CG7430 – Dihydrolipoyl dehydrogenase in Drosophila melanogaster

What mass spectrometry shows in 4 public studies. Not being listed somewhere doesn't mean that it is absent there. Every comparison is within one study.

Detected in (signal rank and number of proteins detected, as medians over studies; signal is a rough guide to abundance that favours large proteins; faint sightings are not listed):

• whole body  rank 85 of 3100 (1 study)
• female reproductive tract  rank 190 of 1700 (1 study)
• S2R+ cells  rank 370 of 4200 (1 study)
• male accessory gland  rank 570 of 1500 (1 study)

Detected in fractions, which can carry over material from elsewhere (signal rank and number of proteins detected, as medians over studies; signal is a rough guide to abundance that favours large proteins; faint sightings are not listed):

• S2 cells, lipid droplets  rank 580 of 4100 (1 study)